== Mitogen-activated protein kinase 6 (Mapk6), Mus musculus ==

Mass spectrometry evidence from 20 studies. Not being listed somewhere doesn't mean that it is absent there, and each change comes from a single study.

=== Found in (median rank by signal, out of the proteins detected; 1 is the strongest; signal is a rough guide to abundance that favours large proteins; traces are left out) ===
Th2 cells; no. 1700 of 7100 (1 study)
lung fibroblasts; no. 2500 of 7100 (1 study)
hippocampal graft (Homo sapiens with Mus musculus); no. 3400 of 7600 (1 study)
striatum; no. 4100 of 7800 (1 study)
cytotoxic T cells; no. 4500 of 6800 (2 studies)
ML-1 cells; no. 4700 of 7100 (1 study)
embryonic stem cells; no. 4800 of 7700 (2 studies, 4600 to 5100)

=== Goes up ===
mouse embryonic stem cells (E14TG2a) differentiated towards epiblast-like cells | 72 h of epiblast-like cell induction vs untreated | 1.8-fold (n=4)
quiescent primary lung fibroblasts from mice, grown to confluence in culture | 450 mOsm/l medium vs 350 mOsm/l control, both at 37 °C | 1.7-fold (n=2)
RAW264.7-Dox-Cas9 mouse macrophage cells with Cas9 induced by doxycycline | Psmb7 knockout vs ROSA control knockout, untreated | 1.6-fold (n=3)
RAW264.7-Dox-Cas9 mouse macrophage cells with Cas9 induced by doxycycline | Psmb7 knockout vs ROSA control knockout, both stimulated with LPS | 1.8-fold (n=3)

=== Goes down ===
cytoplasmic fraction of bone marrow cells from INR leukemic mice co-cultured with bone marrow endothelial cells | Compound 27 Elovl1 inhibitor (5 days) vs vehicle | 1.5-fold (n=3)
membrane fraction of bone marrow cells from INR leukemic mice co-cultured with bone marrow endothelial cells | Compound 27 Elovl1 inhibitor (7 days) vs vehicle | 2-fold (n=3)
brain of C57BL/6J mice | 4 weeks vs 1 week of age | 4.4-fold (n=9)
CD8+ T cells from wild-type mice | CD3/CD28 stimulation for 48 h vs not stimulated, Foxk1 knockout | 1.7-fold (n=4)

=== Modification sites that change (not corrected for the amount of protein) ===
S189 phosphorylation (Q61532): mouse 3T3-L1 adipocytes differentiated in culture | chronic insulin vs untreated, both insulin-stimulated | 2.8-fold lower (n=4)
S189 phosphorylation (Q61532): mouse 3T3-L1 adipocytes differentiated in culture | TNF vs untreated, both insulin-stimulated | 3.4-fold lower (n=4)
S189 phosphorylation (Q61532): mouse 3T3-L1 adipocytes differentiated in culture | chronic insulin vs untreated, both unstimulated | 2.9-fold lower (n=4)
S189 phosphorylation (Q61532): mouse 3T3-L1 adipocytes differentiated in culture | TNF vs untreated, both unstimulated | 3.4-fold lower (n=4)
S189 phosphorylation (Q61532): mouse Ba/F3 pro-B cells expressing JAK2 V617F | Ybx1 shRNA knockdown vs non-targeting shRNA | 2.4-fold lower (n=4)
S189 phosphorylation (Q61532): quiescent primary lung fibroblasts from mice, grown to confluence in culture | 450 mOsm/l medium vs 350 mOsm/l control, both at 37 °C | 1.6-fold higher (n=2)
S189 phosphorylation (Q61532): mouse NMuMG mammary epithelial cells stably expressing the indicated construct | Fgfr2 lacking exon 18 overexpression vs GFP | 1.8-fold higher (n=4)
S189 phosphorylation (Q61532): mouse NMuMG mammary epithelial cells stably expressing the indicated construct | Fgfr2 lacking exon 18 vs full-length Fgfr2 | 1.7-fold higher (n=4)
S386 phosphorylation (UID108361): mouse IB10 embryonic stem cells | 1 Gy X-rays vs unirradiated, 5 min after irradiation | 1.6-fold lower (n=6)
S386 and/or T389 phosphorylation (Q61532): mouse embryonic stem cells (E14TG2a) differentiated towards epiblast-like cells | 72 h of epiblast-like cell induction vs untreated | 2.9-fold higher (n=4)
S683 phosphorylation (UID108364): mouse IB10 embryonic stem cells | 0.1 Gy X-rays vs unirradiated, 0.5 h after irradiation | 1.6-fold lower (n=6)
S683 phosphorylation (UID108364): mouse IB10 embryonic stem cells | 1 Gy X-rays vs unirradiated, 4 h after irradiation | 1.7-fold lower (n=6)
S683 and/or S687 phosphorylation (Q61532): 3T3-L1 adipocytes differentiated in culture from fibroblasts | BCNU and auranofin (2 h) vs untreated, both stimulated with insulin | 2.1-fold lower (n=4)
S683 and/or S687 phosphorylation (Q61532): 3T3-L1 adipocytes differentiated in culture from fibroblasts | insulin stimulation vs no insulin, both untreated | 6.1-fold higher (n=4)
S683 and/or S687 phosphorylation (Q61532): Erk1-knockout, Erk2-null mouse embryonic stem cells expressing analogue-sensitive Erk2 Q103A and inducible cRAF-ErT2 | 1-NM-PP1 vs DMSO pretreatment, both with 4OHT induction | 1.9-fold higher (n=3)
S687 phosphorylation (UID108365): mouse IB10 embryonic stem cells | 0.1 Gy X-rays vs unirradiated, 0.5 h after irradiation | 1.6-fold lower (n=6)
S687 phosphorylation (UID108365): mouse IB10 embryonic stem cells | 1 Gy X-rays vs unirradiated, 4 h after irradiation | 1.6-fold lower (n=6)
S687 phosphorylation (UID108365): mouse IB10 embryonic stem cells | 0.1 Gy X-rays vs unirradiated, 24 h after irradiation | 2.2-fold lower (n=6)
S704 phosphorylation (UID37653): mouse IB10 embryonic stem cells | 1 Gy X-rays vs unirradiated, 5 min after irradiation | 1.7-fold lower (n=6)
T678 phosphorylation (UID136135): mouse IB10 embryonic stem cells | 0.1 Gy X-rays vs unirradiated, 24 h after irradiation | 2.2-fold lower (n=6)